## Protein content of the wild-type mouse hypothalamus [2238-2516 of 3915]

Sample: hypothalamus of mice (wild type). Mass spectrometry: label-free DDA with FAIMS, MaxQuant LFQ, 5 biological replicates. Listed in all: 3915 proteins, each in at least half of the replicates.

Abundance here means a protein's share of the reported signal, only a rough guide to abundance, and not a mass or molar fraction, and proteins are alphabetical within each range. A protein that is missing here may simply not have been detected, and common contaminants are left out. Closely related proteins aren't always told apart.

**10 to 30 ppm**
{"gene": "Abcf2", "name": "ATP-binding cassette sub-family F member 2"}
{"gene": "Acin1", "name": "Apoptotic chromatin condensation inducer in the nucleus"}
{"gene": "Acox1", "name": "Peroxisomal acyl-coenzyme A oxidase 1"}
{"gene": "Acp6", "name": "Lysophosphatidic acid phosphatase type 6"}
{"gene": "Actl6b", "name": "Actin-like protein 6B"}
{"gene": "Actr3b", "name": "Actin-related protein 3B"}
{"gene": "Adcy9", "name": "Adenylate cyclase type 9"}
{"gene": "Adcyap1r1", "name": "Pituitary adenylate cyclase-activating polypeptide type I receptor"}
{"gene": "Adgrg1", "name": "Adhesion G-protein coupled receptor G1"}
{"gene": "Ahnak", "name": "AHNAK nucleoprotein"}
{"gene": "Ak5", "name": "Adenylate kinase isoenzyme 5"}
{"gene": "Amdhd2", "name": "N-acetylglucosamine-6-phosphate deacetylase"}
{"gene": "Amer2", "name": "APC membrane recruitment protein 2"}
{"gene": "Ampd3", "name": "AMP deaminase 3"}
{"gene": "Ankfy1", "name": "Rabankyrin-5"}
{"gene": "Ap3m1", "name": "AP-3 complex subunit mu-1"}
{"gene": "Ap3s2", "name": "AP-3 complex subunit sigma-2"}
{"gene": "Apool", "name": "MICOS complex subunit Mic27"}
{"gene": "Araf", "name": "Serine/threonine-protein kinase A-Raf"}
{"gene": "Arfgef2", "name": "Brefeldin A-inhibited guanine nucleotide-exchange protein 2"}
{"gene": "Arfip1", "name": "Arfaptin-1"}
{"gene": "Arfip2", "name": "Arfaptin-2"}
{"gene": "Arhgap21", "name": "Rho GTPase-activating protein 21"}
{"gene": "Arhgap32", "name": "Rho GTPase-activating protein 32"}
{"gene": "Arl1", "name": "ADP-ribosylation factor-like protein 1"}
{"gene": "Arl6ip1", "name": "ADP-ribosylation factor-like protein 6-interacting protein 1"}
{"gene": "Atat1", "name": "Alpha-tubulin N-acetyltransferase 1"}
{"gene": "Atl3", "name": "Atlastin-3"}
{"gene": "Atp6v1g1", "name": "V-type proton ATPase subunit G 1"}
{"gene": "Bcap31", "name": "B-cell receptor-associated protein 31"}
{"gene": "Bckdhb", "name": "2-oxoisovalerate dehydrogenase subunit beta, mitochondrial"}
{"gene": "Bclaf1", "name": "Bcl-2-associated transcription factor 1"}
{"gene": "Braf", "name": "Serine/threonine-protein kinase B-raf"}
{"gene": "Cacna1b", "name": "Voltage-dependent N-type calcium channel subunit alpha-1B"}
{"gene": "Cacng8", "name": "Voltage-dependent calcium channel gamma-8 subunit"}
{"gene": "Camk1d", "name": "Calcium/calmodulin-dependent protein kinase type 1D"}
{"gene": "Camkk1", "name": "Calcium/calmodulin-dependent protein kinase kinase 1"}
{"gene": "Carmil2", "name": "Capping protein, Arp2/3 and myosin-I linker protein 2"}
{"gene": "Cavin1", "name": "Caveolae-associated protein 1"}
{"gene": "Cbr3", "name": "Carbonyl reductase [NADPH] 3"}
{"gene": "Cbr4", "name": "3-oxoacyl-[acyl-carrier-protein] reductase"}
{"gene": "Cc2d1a", "name": "Coiled-coil and C2 domain-containing protein 1A"}
{"gene": "Cda", "name": "Cytidine deaminase"}
{"gene": "Cdc23", "name": "Cell division cycle protein 23 homolog"}
{"gene": "Cdipt", "name": "CDP-diacylglycerol--inositol 3-phosphatidyltransferase"}
{"gene": "Celf2", "name": "CUGBP Elav-like family member 2"}
{"gene": "Ckm", "name": "Creatine kinase M-type"}
{"gene": "Clstn1", "name": "Calsyntenin-1"}
{"gene": "Cluh", "name": "Clustered mitochondria protein homolog"}
{"gene": "Cmtm4", "name": "CKLF-like MARVEL transmembrane domain-containing protein 4"}
{"gene": "Cnn3", "name": "Calponin-3"}
{"gene": "Coasy", "name": "Bifunctional coenzyme A synthase"}
{"gene": "Col1a2", "name": "Collagen alpha-2(I) chain"}
{"gene": "Commd10", "name": "COMM domain-containing protein 10"}
{"gene": "Cpne4", "name": "Copine-4"}
{"gene": "Cpox", "name": "Oxygen-dependent coproporphyrinogen-III oxidase, mitochondrial"}
{"gene": "Cps1", "name": "Carbamoyl-phosphate synthase [ammonia], mitochondrial"}
{"gene": "Cr1l", "name": "Complement component receptor 1-like protein"}
{"gene": "Csnk1e", "name": "Casein kinase I isoform epsilon"}
{"gene": "Csnk1g2/Csnk1g3", "name": "Casein kinase I isoform gamma-2"}
{"gene": "Cttnbp2", "name": "Cortactin-binding protein 2"}
{"gene": "Cul4a", "name": "Cullin-4A"}
{"gene": "Cyld", "name": "Ubiquitin carboxyl-terminal hydrolase CYLD"}
{"gene": "Dap3", "name": "Small ribosomal subunit protein mS29"}
{"gene": "Dcakd", "name": "Dephospho-CoA kinase domain-containing protein"}
{"gene": "Ddhd2", "name": "Triacylglycerol hydrolase DDHD2"}
{"gene": "Ddi2", "name": "Protein DDI1 homolog 2"}
{"gene": "Denr", "name": "Density-regulated protein"}
{"gene": "Dhrs7b", "name": "Dehydrogenase/reductase SDR family member 7B"}
{"gene": "Dip2c", "name": "Dip2c protein"}
{"gene": "Dlgap1", "name": "Disks large-associated protein 1"}
{"gene": "Dlgap3", "name": "Disks large-associated protein 3"}
{"gene": "Dnajb4", "name": "DnaJ homolog subfamily B member 4"}
{"gene": "Dock10", "name": "Dedicator of cytokinesis protein 10"}
{"gene": "Dock7", "name": "Dedicator of cytokinesis protein 7"}
{"gene": "Dpm1", "name": "Dolichol-phosphate mannosyltransferase subunit 1"}
{"gene": "Drg2", "name": "Developmentally-regulated GTP-binding protein 2"}
{"gene": "Dynlt3", "name": "Dynein light chain Tctex-type 3"}
{"gene": "Edc4", "name": "Enhancer of mRNA-decapping protein 4"}
{"gene": "Efl1", "name": "Elongation factor-like GTPase 1"}
{"gene": "Efnb3", "name": "Ephrin-B3"}
{"gene": "Elavl3", "name": "ELAV-like protein 3"}
{"gene": "Elmo1", "name": "Engulfment and cell motility protein 1"}
{"gene": "Elp2", "name": "Elongator complex protein 2"}
{"gene": "Emb", "name": "Embigin"}
{"gene": "Emd", "name": "Emerin"}
{"gene": "Epm2aip1", "name": "EPM2A-interacting protein 1"}
{"gene": "Eri3", "name": "ERI1 exoribonuclease 3"}
{"gene": "Etnppl", "name": "Ethanolamine-phosphate phospho-lyase"}
{"gene": "Evi5l", "name": "Ecotropic viral integration site 5 like"}
{"gene": "Fam131b", "name": "Protein FAM131B"}
{"gene": "Fbxl16", "name": "F-box/LRR-repeat protein 16"}
{"gene": "Flad1", "name": "FAD synthase"}
{"gene": "Fmnl2", "name": "Formin-like protein 2"}
{"gene": "Fn1", "name": "Fibronectin"}
{"gene": "Fn3k", "name": "Fructosamine-3-kinase"}
{"gene": "Fntb", "name": "Protein farnesyltransferase subunit beta"}
{"gene": "Gabbr1", "name": "Gamma-aminobutyric acid type B receptor subunit 1"}
{"gene": "Galk2", "name": "N-acetylgalactosamine kinase"}
{"gene": "Gamt", "name": "Guanidinoacetate N-methyltransferase"}
{"gene": "Gbe1", "name": "1,4-alpha-glucan-branching enzyme"}
{"gene": "Gcdh", "name": "Glutaryl-CoA dehydrogenase, mitochondrial"}
{"gene": "Gdpd1", "name": "Lysophospholipase D GDPD1"}
{"gene": "Get4", "name": "Golgi to ER traffic protein 4 homolog"}
{"gene": "Gfer", "name": "FAD-linked sulfhydryl oxidase ALR"}
{"gene": "Ggps1", "name": "Geranylgeranyl pyrophosphate synthase"}
{"gene": "Gmppa", "name": "Mannose-1-phosphate guanylyltransferase regulatory subunit alpha"}
{"gene": "Gnrh1", "name": "Progonadoliberin-1"}
{"gene": "Golm2", "name": "Protein GOLM2"}
{"gene": "Gpc5", "name": "Glypican-5"}
{"gene": "Gprasp2", "name": "G-protein coupled receptor-associated sorting protein 2"}
{"gene": "Gria1", "name": "Glutamate receptor"}
{"gene": "Grin1", "name": "Glutamate receptor ionotropic, NMDA 1"}
{"gene": "Grm1", "name": "Metabotropic glutamate receptor 1"}
{"gene": "Grm2", "name": "Metabotropic glutamate receptor 2"}
{"gene": "Grm5", "name": "Metabotropic glutamate receptor 5"}
{"gene": "Gsdme", "name": "Gasdermin-E"}
{"gene": "Gtpbp1", "name": "GTP-binding protein 1"}
{"gene": "Hbb-y", "name": "Hemoglobin subunit epsilon-Y2"}
{"gene": "Hdac6", "name": "Protein deacetylase HDAC6"}
{"gene": "Igsf1", "name": "Immunoglobulin superfamily member 1"}
{"gene": "Inpp5a", "name": "Inositol polyphosphate-5-phosphatase A"}
{"gene": "Inpp5f", "name": "Phosphatidylinositide phosphatase SAC2"}
{"gene": "Iqcb1", "name": "IQ calmodulin-binding motif-containing protein 1"}
{"gene": "Isca2", "name": "Iron-sulfur cluster assembly 2 homolog, mitochondrial"}
{"gene": "Ist1", "name": "IST1 homolog"}
{"gene": "Kctd16", "name": "BTB/POZ domain-containing protein KCTD16"}
{"gene": "Kidins220", "name": "Kinase D-interacting substrate of 220 kDa"}
{"gene": "Kif3b", "name": "Kinesin-like protein KIF3B"}
{"gene": "Kif5a", "name": "Kinesin heavy chain isoform 5A"}
{"gene": "Lamtor1", "name": "Ragulator complex protein LAMTOR1"}
{"gene": "Lars1", "name": "Leucine--tRNA ligase, cytoplasmic"}
{"gene": "Lclat1", "name": "Lysocardiolipin acyltransferase 1"}
{"gene": "Lifr", "name": "Leukemia inhibitory factor receptor"}
{"gene": "Lnpk", "name": "Endoplasmic reticulum junction formation protein lunapark"}
{"gene": "Lysmd2", "name": "LysM and putative peptidoglycan-binding domain-containing protein 2"}
{"gene": "Lztfl1", "name": "Leucine zipper transcription factor-like protein 1"}
{"gene": "Macrod2", "name": "ADP-ribose glycohydrolase MACROD2"}
{"gene": "Map6d1", "name": "MAP6 domain-containing protein 1"}
{"gene": "Mapk10", "name": "Mitogen-activated protein kinase 10"}
{"gene": "Mcee", "name": "Methylmalonyl-CoA epimerase, mitochondrial"}
{"gene": "Mdga2", "name": "MAM domain-containing glycosylphosphatidylinositol anchor protein 2"}
{"gene": "Mdp1", "name": "Magnesium-dependent phosphatase 1"}
{"gene": "Mecr", "name": "Enoyl-[acyl-carrier-protein] reductase, mitochondrial"}
{"gene": "Mesd", "name": "LRP chaperone MESD"}
{"gene": "Mlc1", "name": "Membrane protein MLC1"}
{"gene": "Mlec", "name": "Malectin"}
{"gene": "Mmab", "name": "Corrinoid adenosyltransferase MMAB"}
{"gene": "Mob4", "name": "MOB-like protein phocein"}
{"gene": "Mogs", "name": "Mannosyl-oligosaccharide glucosidase"}
{"gene": "Mpc2", "name": "Mitochondrial pyruvate carrier 2"}
{"gene": "Mpdz", "name": "Multiple PDZ domain protein"}
{"gene": "Mrps23", "name": "Small ribosomal subunit protein mS23"}
{"gene": "Mrps6", "name": "Small ribosomal subunit protein bS6m"}
{"gene": "Msi2", "name": "RNA-binding protein Musashi homolog 2"}
{"gene": "Msra", "name": "Mitochondrial peptide methionine sulfoxide reductase"}
{"gene": "Mt2", "name": "Metallothionein-2"}
{"gene": "Mtdh", "name": "Protein LYRIC"}
{"gene": "Mtfr1l", "name": "Mitochondrial fission regulator 1-like"}
{"gene": "Mybbp1a", "name": "Myb-binding protein 1A"}
{"gene": "Myg1", "name": "MYG1 exonuclease"}
{"gene": "Myh11", "name": "Myosin-11"}
{"gene": "Naa10/Naa11", "name": "N-alpha-acetyltransferase 10"}
{"gene": "Naa25", "name": "N-alpha-acetyltransferase 25, NatB auxiliary subunit"}
{"gene": "Naprt", "name": "Nicotinate phosphoribosyltransferase"}
{"gene": "Nfu1", "name": "NFU1 iron-sulfur cluster scaffold homolog, mitochondrial"}
{"gene": "Ngef", "name": "Ephexin-1"}
{"gene": "Nherf2", "name": "Na(+)/H(+) exchange regulatory cofactor NHE-RF2"}
{"gene": "Nme3", "name": "Nucleoside diphosphate kinase 3"}
{"gene": "Nploc4", "name": "Nuclear protein localization protein 4 homolog"}
{"gene": "Nrip2", "name": "Nuclear receptor-interacting protein 2"}
{"gene": "Osbpl1a", "name": "Oxysterol-binding protein-related protein 1"}
{"gene": "Osbpl2", "name": "Oxysterol-binding protein-related protein 2"}
{"gene": "Osbpl6", "name": "Oxysterol-binding protein-related protein 6"}
{"gene": "Osbpl8", "name": "Oxysterol-binding protein-related protein 8"}
{"gene": "Pcbp3", "name": "Poly(rC)-binding protein 3"}
{"gene": "Pdzd8", "name": "PDZ domain-containing protein 8"}
{"gene": "Pef1", "name": "Peflin"}
{"gene": "Phactr1", "name": "Phosphatase and actin regulator 1"}
{"gene": "Phka1", "name": "Phosphorylase b kinase regulatory subunit alpha, skeletal muscle isoform"}
{"gene": "Pik3r4", "name": "Phosphoinositide 3-kinase regulatory subunit 4"}
{"gene": "Pip4k2c", "name": "Phosphatidylinositol 5-phosphate 4-kinase type-2 gamma"}
{"gene": "Pkp4", "name": "Plakophilin-4"}
{"gene": "Plin3", "name": "Perilipin-3"}
{"gene": "Pomgnt2", "name": "Protein O-linked-mannose beta-1,4-N-acetylglucosaminyltransferase 2"}
{"gene": "Ppm1g", "name": "Protein phosphatase 1G"}
{"gene": "Ppp1r12c", "name": "Protein phosphatase 1 regulatory subunit 12C"}
{"gene": "Ppp1r14a", "name": "Protein phosphatase 1 regulatory subunit 14A"}
{"gene": "Ppp6c", "name": "Serine/threonine-protein phosphatase 6 catalytic subunit"}
{"gene": "Prmt1", "name": "Protein arginine N-methyltransferase 1"}
{"gene": "Prps2", "name": "Ribose-phosphate pyrophosphokinase 2"}
{"gene": "Prrt3", "name": "Proline-rich transmembrane protein 3"}
{"gene": "Psmb3", "name": "Proteasome subunit beta type-3"}
{"gene": "Pten", "name": "Phosphatidylinositol 3,4,5-trisphosphate 3-phosphatase and dual-specificity protein phosphatase PTEN"}
{"gene": "Ptma", "name": "Prothymosin alpha"}
{"gene": "Ptpn9", "name": "Tyrosine-protein phosphatase non-receptor type 9"}
{"gene": "Puf60", "name": "Poly(U)-binding-splicing factor PUF60"}
{"gene": "Qars1", "name": "Glutamine--tRNA ligase"}
{"gene": "Qki", "name": "KH domain-containing RNA-binding protein QKI"}
{"gene": "Rab31", "name": "Ras-related protein Rab-31"}
{"gene": "Rab9a", "name": "Ras-related protein Rab-9A"}
{"gene": "Rae1", "name": "mRNA export factor"}
{"gene": "Ralb", "name": "Ras-related protein Ral-B"}
{"gene": "Rgs10", "name": "Regulator of G-protein signaling 10"}
{"gene": "Rgs6", "name": "Regulator of G-protein signaling 6"}
{"gene": "RO60", "name": "RNA-binding protein Ro60"}
{"gene": "Rpl32", "name": "Large ribosomal subunit protein eL32"}
{"gene": "Sardh", "name": "Sarcosine dehydrogenase, mitochondrial"}
{"gene": "Sarm1", "name": "NAD(+) hydrolase SARM1"}
{"gene": "Sbds", "name": "Ribosome maturation protein SBDS"}
{"gene": "Serpinb1b", "name": "Leukocyte elastase inhibitor B"}
{"gene": "Serpine2", "name": "Glia-derived nexin"}
{"gene": "Sf3a1", "name": "Splicing factor 3A subunit 1"}
{"gene": "Sf3a3", "name": "Splicing factor 3A subunit 3"}
{"gene": "Sf3b2", "name": "Splicing factor 3B subunit 2"}
{"gene": "Shtn1", "name": "Shootin-1"}
{"gene": "Slc25a27", "name": "Mitochondrial uncoupling protein 4"}
{"gene": "Slc27a1", "name": "Long-chain fatty acid transport protein 1"}
{"gene": "Slc30a1", "name": "Proton-coupled zinc antiporter SLC30A1"}
{"gene": "Slc39a6", "name": "Zinc transporter ZIP6"}
{"gene": "Slc44a2", "name": "Choline transporter-like protein 2"}
{"gene": "Slirp", "name": "SRA stem-loop-interacting RNA-binding protein, mitochondrial"}
{"gene": "Smap2", "name": "Stromal membrane-associated protein 2"}
{"gene": "Smcr8", "name": "Guanine nucleotide exchange protein SMCR8"}
{"gene": "Smu1", "name": "WD40 repeat-containing protein SMU1"}
{"gene": "Snap29", "name": "Synaptosomal-associated protein 29"}
{"gene": "Spag9", "name": "C-Jun-amino-terminal kinase-interacting protein 4"}
{"gene": "Spart", "name": "Spartin"}
{"gene": "Spcs2", "name": "Signal peptidase complex subunit 2"}
{"gene": "Spock2", "name": "Testican-2"}
{"gene": "Srp54", "name": "Signal recognition particle subunit SRP54"}
{"gene": "Srsf5", "name": "Serine/arginine-rich splicing factor 5"}
{"gene": "Stat5b/Stat5a", "name": "Signal transducer and activator of transcription 5B"}
{"gene": "Stim1", "name": "Stromal interaction molecule 1"}
{"gene": "Stt3b", "name": "Dolichyl-diphosphooligosaccharide--protein glycosyltransferase subunit STT3B"}
{"gene": "Stxbp3", "name": "Syntaxin-binding protein 3"}
{"gene": "Sv2c", "name": "Synaptic vesicle glycoprotein 2C"}
{"gene": "Tac1", "name": "Protachykinin-1"}
{"gene": "Taco1", "name": "Translational activator of cytochrome c oxidase 1"}
{"gene": "Tagln2", "name": "Transgelin-2"}
{"gene": "Tbc1d24", "name": "TBC1 domain family member 24"}
{"gene": "Tdrkh", "name": "Tudor and KH domain-containing protein"}
{"gene": "Tenm4", "name": "Teneurin-4"}
{"gene": "Thumpd1", "name": "THUMP domain-containing protein 1"}
{"gene": "Tmed7", "name": "Transmembrane emp24 domain-containing protein 7"}
{"gene": "Tmem9b", "name": "Transmembrane protein 9B"}
{"gene": "Tmt1a", "name": "Methyltransferase like 7A1"}
{"gene": "Tmx4", "name": "Thioredoxin-related transmembrane protein 4"}
{"gene": "Tns1", "name": "Tensin-1"}
{"gene": "Tom1", "name": "Target of Myb1 membrane trafficking protein"}
{"gene": "Tph2", "name": "Tryptophan 5-hydroxylase 2"}
{"gene": "Tra2b", "name": "Transformer-2 protein homolog beta"}
{"gene": "Trappc10", "name": "Trafficking protein particle complex subunit 10"}
{"gene": "Trappc11", "name": "Trafficking protein particle complex subunit 11"}
{"gene": "Trappc8", "name": "Trafficking protein particle complex 8"}
{"gene": "Trappc9", "name": "Trafficking protein particle complex subunit 9"}
{"gene": "Trmt112", "name": "Multifunctional methyltransferase subunit TRM112-like protein"}
{"gene": "Tsg101", "name": "Tumor susceptibility gene 101 protein"}
{"gene": "Tsr2", "name": "Pre-rRNA-processing protein TSR2 homolog"}
{"gene": "Ttc19", "name": "Tetratricopeptide repeat protein 19, mitochondrial"}
{"gene": "Ttc3", "name": "E3 ubiquitin-protein ligase TTC3"}
{"gene": "Twf2", "name": "Twinfilin-2"}
{"gene": "Ubap2l", "name": "Ubiquitin-associated protein 2-like"}
{"gene": "Ubxn1", "name": "UBX domain-containing protein 1"}
{"gene": "Uqcc2", "name": "Ubiquinol-cytochrome c reductase complex assembly factor 2"}
{"gene": "Urod", "name": "Uroporphyrinogen decarboxylase"}
{"gene": "Usp10", "name": "Ubiquitin carboxyl-terminal hydrolase 10"}
{"gene": "Vamp7", "name": "Vesicle-associated membrane protein 7"}
{"gene": "Vps16", "name": "Vacuolar protein sorting-associated protein 16 homolog"}
{"gene": "Vps18", "name": "Vacuolar protein sorting-associated protein 18 homolog"}
{"gene": "Vps28", "name": "Vacuolar protein sorting-associated protein 28 homolog"}
{"gene": "Vps33a", "name": "Vacuolar protein sorting-associated protein 33A"}
{"gene": "Vps35l", "name": "VPS35 endosomal protein-sorting factor-like"}
{"gene": "Washc5", "name": "WASH complex subunit 5"}
{"gene": "Wasl", "name": "Actin nucleation-promoting factor WASL"}
{"gene": "Wdr44", "name": "WD repeat-containing protein 44"}
{"gene": "Wwox", "name": "WW domain-containing oxidoreductase"}
{"gene": "Yes1", "name": "Tyrosine-protein kinase Yes"}
{"gene": "Zdbf2", "name": "DBF4-type zinc finger-containing protein 2 homolog"}